# Gallus gallus Uncharacterized protein (PCDH18) [F1NWI1]

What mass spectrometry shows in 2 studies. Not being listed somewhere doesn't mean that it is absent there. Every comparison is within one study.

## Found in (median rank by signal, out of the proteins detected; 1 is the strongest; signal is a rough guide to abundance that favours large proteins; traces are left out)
- chondrogenic micromass culture — no. 3600 of 5900 (1 study)

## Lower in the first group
- day 15 vs day 1 of chondrogenic culture, in chondrogenic micromass cultures from chicken embryonic limb bud chondroprogenitor cells: quantified only in Day 1 (n=3)
- day 6 vs day 1 of chondrogenic culture, in chondrogenic micromass cultures from chicken embryonic limb bud chondroprogenitor cells: 6.9x (n=3)

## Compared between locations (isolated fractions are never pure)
- migrasomes (collagen) vs cell body, in Gallus gallus embryo cells: 2.7x higher (n=3)
- migrasomes (trypsin) vs cell body, in Gallus gallus embryo cells: 2.4x higher (n=2)